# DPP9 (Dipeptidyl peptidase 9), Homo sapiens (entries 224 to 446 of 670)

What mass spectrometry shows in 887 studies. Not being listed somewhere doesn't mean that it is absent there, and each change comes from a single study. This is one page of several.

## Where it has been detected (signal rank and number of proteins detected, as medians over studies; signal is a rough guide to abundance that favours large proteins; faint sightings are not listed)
- pancreatic neuroendocrine neoplasm [rank 2300 of 7000 (1 study)]
- brain microvascular endothelial cells [rank 2000 of 5100 (4 studies, 1800 to 2300)]
- CD4+CCR6+ T cells [rank 2000 of 5000 (1 study)]
- HPNE cells [rank 2000 of 4900 (1 study)]
- HPAF-II cells [rank 1700 of 3800 (2 studies, 1600 to 1900)]
- H441 cells [rank 2500 of 7700 (2 studies, 2100 to 2900)]
- HBEC3-KT cells [rank 1900 of 4600 (1 study)]
- A673 cells [rank 2200 of 5900 (2 studies, 1600 to 2700)]
- SK-HEP-1 cells [rank 1700 of 3600 (1 study)]
- ML-2 cells [rank 2100 of 5800 (1 study)]
- LNCaP AI cells [rank 2300 of 6700 (1 study)]
- dermal lymphatic endothelial cells [rank 1900 of 4600 (1 study)]
- MM.1S cells [rank 2100 of 5600 (8 studies, middle half 1800 to 2600)]
- Mono-Mac-6 cells [rank 2200 of 6000 (1 study)]
- hepatocytes [rank 1900 of 4300 (6 studies, 1500 to 2700)]
- left ventricle [rank 2100 of 5600 (4 studies, 1300 to 2900)]
- UPMM2 cells [rank 1600 of 3000 (1 study)]
- prefrontal cortex [rank 2600 of 8500 (1 study)]
- SUIT-2 cells [rank 1400 of 2500 (1 study)]
- T cells [rank 1900 of 4200 (4 studies, 1800 to 2000)]
- liver sinusoidal endothelial cells [rank 2400 of 6800 (1 study)]
- myoblasts (Homo sapiens with Zika virus) [rank 1700 of 3300 (1 study)]
- cultured breast cell line [rank 2400 of 6900 (1 study)]
- EGI-1 cells [rank 2200 of 5800 (1 study)]
- metastatic pancreatic ductal adenocarcinoma tumor [rank 2400 of 7000 (1 study)]
- A549 cells (Homo sapiens with Severe acute respiratory syndrome coronavirus 2) [rank 2000 of 4500 (3 studies, 1800 to 2200)]
- OCI-AML3 cells [rank 1900 of 4300 (3 studies, 1800 to 2100)]
- liver metastasis [rank 2500 of 7000 (1 study)]
- OECM-1 cells [rank 2400 of 6700 (1 study)]
- HCT116 cells [rank 2200 of 5800 (27 studies, middle half 1900 to 2700)]
- pericytes (Homo sapiens with Human immunodeficiency virus 1 with Severe acute respiratory syndrome coronavirus 2) [rank 2400 of 6500 (1 study)]
- Huh7 cells (Homo sapiens with MERS coronavirus) [rank 2400 of 6900 (1 study)]
- RS4;11 cells [rank 2200 of 5800 (1 study)]
- UPMM3 cells [rank 1700 of 3200 (1 study)]
- KG-1a cells [rank 2300 of 6000 (1 study)]
- Flp-In T-REx 293 cells [rank 2700 of 8300 (1 study)]
- pancreatic islets [rank 2300 of 5800 (2 studies, 1800 to 2700)]
- T47D cells [rank 2200 of 5600 (5 studies, 1500 to 3400)]
- RT-112 cells [rank 1500 of 2600 (2 studies, 1400 to 1600)]
- 3D bone model [rank 1700 of 3300 (1 study)]
- prostate cancer organoids [rank 2500 of 7100 (1 study)]
- U2OS cells [rank 2400 of 6700 (12 studies, middle half 2300 to 2700)]
- skeletal muscle [rank 2000 of 4700 (3 studies, 1700 to 2200)]
- skin fibroblasts [rank 2000 of 4400 (7 studies, 1400 to 3300)]
- AGS cells [rank 2200 of 5300 (3 studies, 1900 to 2800)]
- U937 cells [rank 2300 of 5800 (5 studies, 1500 to 2500)]
- intestinal organoid monolayers (Homo sapiens with microbial community) [rank 2400 of 6300 (1 study)]
- pancreatic stroma [rank 2200 of 5300 (1 study)]
- UPMD2 cells [rank 1700 of 3200 (1 study)]
- ovarian clear cell carcinoma cells [rank 2400 of 6100 (1 study)]
- LN-18 cells [rank 1400 of 2300 (1 study)]
- WM239A cells [rank 2600 of 7200 (1 study)]
- hepatocyte spheroids [rank 1800 of 3700 (1 study)]
- pericytes (Homo sapiens with Severe acute respiratory syndrome coronavirus 2) [rank 2400 of 6500 (1 study)]
- 1BR3-hTERT cells [rank 2600 of 7400 (1 study)]
- SH-SY5Y cells [rank 2600 of 7500 (12 studies, middle half 2000 to 3700)]
- lentoid bodies [rank 2800 of 8700 (1 study)]
- hepatic progenitor cells [rank 1800 of 3400 (1 study)]
- peripheral blood mononuclear cells [rank 2400 of 6100 (4 studies, 1500 to 3100)]
- Caco-2 cells (Homo sapiens with Severe acute respiratory syndrome coronavirus 2) [rank 2200 of 5200 (3 studies, 1800 to 3200)]
- T2 cells [rank 2100 of 4700 (1 study)]
- HL-60 cells [rank 2300 of 5700 (3 studies, 1400 to 2800)]
- KBM-7 cells [rank 2700 of 7500 (1 study)]
- U251 cells [rank 2300 of 5400 (3 studies, 1900 to 2400)]
- HUVEC-CS cells [rank 2400 of 5900 (1 study)]
- AML cells [rank 2400 of 5800 (4 studies, 1300 to 3400)]
- AMO-1 cells [rank 2200 of 5300 (1 study)]
- SGBS preadipocytes [rank 1600 of 2600 (1 study)]
- naive pluripotent stem cells [rank 2000 of 4300 (1 study)]
- intrahepatic cholangiocarcinoma cell lines [rank 1600 of 2700 (1 study)]
- 293T cells (Homo sapiens with Severe acute respiratory syndrome coronavirus 2) [rank 2700 of 7600 (1 study)]
- 293T cells [rank 2700 of 7600 (1 study)]
- primary hepatocytes [rank 2300 of 5400 (2 studies, 2100 to 2500)]
- dermal microvascular endothelial cells [rank 2600 of 6700 (2 studies, 2200 to 2900)]
- PLB-985 cells [rank 2400 of 5900 (1 study)]
- ECRF24 cells [rank 1800 of 3300 (1 study)]
- KM12SM cells [rank 2600 of 6700 (1 study)]
- MM6 cells [rank 2400 of 5900 (1 study)]
- DLD-1 cells [rank 2600 of 6600 (5 studies, 2000 to 3300)]
- KM12C cells [rank 2600 of 6800 (1 study)]
- thyroid gland [rank 2000 of 4000 (1 study)]
- blood [rank 1900 of 3400 (1 study)]
- RERF-LC-KJ cells [rank 1800 of 3300 (1 study)]
- SK-OV-3 cells [rank 2200 of 4800 (3 studies, 1700 to 2600)]
- SW620 cells [rank 2600 of 6700 (4 studies, 2000 to 2900)]
- mammary xenograft tumor (Homo sapiens with Mus musculus) [rank 2900 of 8100 (1 study)]
- SaOS-2 cells [rank 2700 of 7000 (1 study)]
- breast tumor [rank 2400 of 5800 (2 studies, 1800 to 3100)]
- embryonic stem cells [rank 3000 of 9000 (3 studies, 2400 to 4600)]
- OV81.2 cells [rank 2700 of 7200 (1 study)]
- THP-1 cells [rank 2500 of 6000 (11 studies, middle half 2100 to 2900)]
- epithelial cells [rank 1700 of 2900 (1 study)]
- pancreatic duct-like organoids [rank 2300 of 5000 (2 studies, 2200 to 2400)]
- internal thoracic artery endothelial cells [rank 1800 of 3000 (1 study)]
- bone marrow mesenchymal progenitor cells [rank 1900 of 3500 (1 study)]
- HAP1 cells [rank 2700 of 7100 (9 studies, middle half 2600 to 3300)]
- MelJuSo cells [rank 2300 of 5000 (2 studies)]
- MCF-7 cells [rank 2600 of 6400 (19 studies, middle half 2100 to 3500)]
- HEK293T cells [rank 2600 of 6300 (29 studies, middle half 1900 to 3300)]
- OCI-AML2 cells [rank 2400 of 5200 (2 studies, 2300 to 2400)]
- triple-negative breast cancer cells [rank 1600 of 2300 (1 study)]
- synovial fibroblasts [rank 2500 of 6000 (1 study)]
- MFM223 and MDA-MB-231 cells [rank 2700 of 6900 (1 study)]
- synovial membrane [rank 2700 of 7000 (1 study)]
- tear fluid [rank 1900 of 3200 (2 studies, 1700 to 2000)]
- NCI-H2030 cells [rank 2500 of 5600 (2 studies, 2400 to 2500)]
- skeletal muscle myotubes [rank 1900 of 3300 (1 study)]
- SW1710 cells [rank 1700 of 2500 (1 study)]
- Capan-2 cells [rank 2000 of 3700 (2 studies, 1700 to 2300)]
- Calu-3 cells (Homo sapiens with Severe acute respiratory syndrome coronavirus 2) [rank 2800 of 7400 (4 studies, 1800 to 3300)]
- exocrine pancreas [rank 2700 of 6700 (1 study)]
- SK-N-BE(2) cells [rank 2700 of 6600 (2 studies, 2500 to 2900)]
- iPSC-derived neuronal cells [rank 2900 of 7600 (1 study)]
- SW480 cells [rank 2800 of 6900 (7 studies, 1500 to 3800)]
- colorectal tumor [rank 2600 of 6100 (3 studies, 2400 to 3400)]
- HT-1080 cells [rank 2400 of 5000 (5 studies, 1400 to 2500)]
- circulating osteoprogenitor cells [rank 1800 of 2900 (1 study)]
- interventricular septum [rank 2500 of 5400 (1 study)]
- Jurkat cells [rank 2700 of 6700 (12 studies, middle half 2400 to 3000)]
- enteroids [rank 2700 of 6300 (1 study)]
- bone marrow plasma cells [rank 2400 of 4900 (2 studies, 2300 to 2400)]
- KM12 cells [rank 2500 of 5500 (2 studies, 1200 to 3800)]
- neutrophils [rank 1800 of 3000 (3 studies, 1400 to 2900)]
- astrocytes [rank 2300 of 4800 (2 studies, 1800 to 2900)]
- CD4+ CAR-T cells [rank 2400 of 5100 (1 study)]
- LP-1 cells [rank 3100 of 8100 (1 study)]
- memory T cells [rank 2500 of 5500 (1 study)]
- lung [rank 2600 of 5800 (5 studies, 1600 to 3300)]
- DKFZ-BT66 cells [rank 2600 of 5700 (1 study)]
- low-density neutrophils [rank 1900 of 3200 (1 study)]
- platelets [rank 2000 of 3500 (3 studies, 1600 to 2400)]
- low-grade serous ovarian carcinoma cell lines [rank 2500 of 5500 (1 study)]
- MDA-MB-468 cells [rank 2800 of 6700 (3 studies, 2000 to 3000)]
- alveolar type 2 epithelial cells [rank 1800 of 2600 (1 study)]
- Caco-2 cells [rank 2500 of 5200 (5 studies, 790 to 3100)]
- iPSC-derived endothelial cells [rank 2800 of 6700 (1 study)]
- OE33 cells [rank 2300 of 4600 (2 studies, 2300 to 2400)]
- skin organoid epidermis [rank 2900 of 7100 (1 study)]
- naive T cells [rank 2500 of 5400 (1 study)]
- QBI-293 cells [rank 2900 of 7000 (1 study)]
- soleus muscle [rank 2400 of 4700 (2 studies, 2300 to 2400)]
- SK-N-SH cells (Homo sapiens with Severe acute respiratory syndrome coronavirus 2) [rank 2400 of 4600 (1 study)]
- SK-MEL-2 cells [rank 2800 of 6600 (1 study)]
- K562 cells [rank 2700 of 6200 (19 studies, middle half 2500 to 3400)]
- SW480 and SW620 cells [rank 2100 of 3700 (1 study)]
- HFF-1 cells (Homo sapiens with Human betaherpesvirus 5) [rank 2500 of 5100 (1 study)]
- hepatocyte-like cells [rank 2000 of 3300 (1 study)]
- heart [rank 2300 of 4200 (1 study)]
- CHME3 cells [rank 2100 of 3800 (1 study)]
- SK-N-BE(2) cells (Homo sapiens with Human alphaherpesvirus 3) [rank 2600 of 5600 (1 study)]
- trophoblast stem cells [rank 2500 of 5200 (2 studies, 2500 to 2600)]
- coronary artery endothelial cells [rank 2400 of 4800 (2 studies, 2200 to 2600)]
- iPSC-derived astrocytes (Homo sapiens with JC polyomavirus) [rank 3000 of 7600 (1 study)]
- HEK293A cells [rank 2300 of 4400 (1 study)]
- LNCaP cells [rank 2800 of 6300 (5 studies, 1600 to 3300)]
- H1975 cells [rank 1900 of 3000 (1 study)]
- lung tumor [rank 2900 of 6600 (3 studies, 1800 to 3400)]
- NT2-D1 cells [rank 2400 of 4800 (1 study)]
- valve interstitial cells [rank 3100 of 7600 (1 study)]
- OCI-Ly1 cells [rank 3100 of 7900 (1 study)]
- macrophages [rank 2100 of 3600 (2 studies, 2000 to 2300)]
- Ramos cells [rank 2600 of 5500 (4 studies, 1700 to 2700)]
- neural progenitor cells [rank 3100 of 7500 (2 studies, 2900 to 3200)]
- CD34+ hematopoietic stem/progenitor cells [rank 3000 of 7000 (1 study)]
- podocytes [rank 1900 of 2900 (1 study)]
- midbrain organoids [rank 2800 of 6300 (1 study)]
- C3A cells [rank 2100 of 3400 (1 study)]
- 22Rv1 cells [rank 2700 of 5600 (4 studies, 2200 to 3000)]
- H460 cells [rank 2900 of 6500 (1 study)]
- intestinal epithelial cell monolayers [rank 2600 of 5500 (1 study)]
- ME-1 cells [rank 2700 of 5800 (1 study)]
- C-28/I2 cells [rank 2200 of 3800 (1 study)]
- myotubes [rank 2100 of 3500 (2 studies, 1200 to 3100)]
- Huh7 cells (Homo sapiens with Severe acute respiratory syndrome coronavirus 2) [rank 2800 of 5900 (2 studies, 2600 to 2900)]
- HEL92.1.7 cells [rank 2800 of 5800 (1 study)]
- tumor [rank 2800 of 6200 (1 study)]
- HepG2 cells [rank 3000 of 6700 (17 studies, middle half 2200 to 3200)]
- A375R cells [rank 2700 of 5600 (1 study)]
- BT-20 cells [rank 2800 of 6000 (2 studies, 2500 to 3100)]
- patient-derived tumoroids [rank 3000 of 6600 (1 study)]
- LPS141 cells [rank 3000 of 6600 (1 study)]
- JeKo-1 cells [rank 2700 of 5500 (1 study)]
- 143B cells [rank 2400 of 4500 (1 study)]
- blood neutrophils [rank 2400 of 4300 (4 studies, 1400 to 2900)]
- TT cells [rank 3300 of 8100 (1 study)]
- K029A cells [rank 3000 of 6600 (1 study)]
- glioblastoma cells [rank 3100 of 7200 (3 studies, 2100 to 3400)]
- gastric cancer cell lines [rank 3200 of 7500 (1 study)]
- T-REx-293 cells [rank 3100 of 7100 (2 studies, 2800 to 3400)]
- OVSAHO cells [rank 2600 of 5000 (1 study)]
- endothelial colony forming cells [rank 3400 of 8300 (1 study)]
- KG-1 cells [rank 2900 of 6000 (1 study)]
- differentiated neural progenitor cells [rank 2900 of 5900 (1 study)]
- bone marrow mesenchymal stromal cells [rank 2600 of 4800 (2 studies)]
- spleen [rank 2100 of 3200 (1 study)]
- iPSC-derived neural cells [rank 3400 of 8300 (1 study)]
- cultured adipocytes [rank 2900 of 6000 (1 study)]
- articular chondrocytes [rank 3200 of 7200 (1 study)]
- AC16 cells [rank 3000 of 6500 (2 studies, 2700 to 3400)]
- MEG-01 cells [rank 3200 of 7300 (2 studies, 2800 to 3700)]
- olfactory mucosa [rank 2200 of 3300 (1 study)]
- HepAD38 cells [rank 2500 of 4400 (1 study)]
- iPSC-derived myoblasts [rank 2900 of 5700 (1 study)]
- monocytes [rank 2400 of 3900 (1 study)]
- A2780 cells [rank 3300 of 7300 (3 studies, 2700 to 3700)]
- bronchoalveolar lavage fluid [rank 2600 of 4600 (1 study)]
- aortic smooth muscle cells [rank 2800 of 5300 (1 study)]
- exocrine pancreas parenchyma [rank 2900 of 5900 (1 study)]
- MOLT-4 cells [rank 2900 of 5600 (2 studies, 2500 to 3200)]
- SU.86.86 cells [rank 3400 of 7900 (1 study)]
- oral squamous cell carcinoma [rank 2600 of 4600 (1 study)]
- A1847 cells [rank 2500 of 4400 (1 study)]
- pelvis bone marrow [rank 2800 of 5500 (1 study)]
- neuroepithelial stem cells [rank 2200 of 3200 (1 study)]
- HMEC-1 cells [rank 2200 of 3300 (1 study)]
- carotid atherosclerotic plaque [rank 2600 of 4400 (1 study)]
- induced pluripotent stem cells [rank 3400 of 7800 (12 studies, middle half 3100 to 3700)]
- SK-MEL-239 cells [rank 2600 of 4700 (1 study)]
- SeAx cells [rank 2300 of 3500 (1 study)]
- kidney cortex [rank 3000 of 6200 (1 study)]
- Ewing sarcoma xenograft tumors (Homo sapiens with Mus musculus) [rank 2900 of 5600 (1 study)]
- right atrium [rank 2800 of 5200 (2 studies)]
- Calu-3 cells [rank 3400 of 7400 (2 studies, 3000 to 3700)]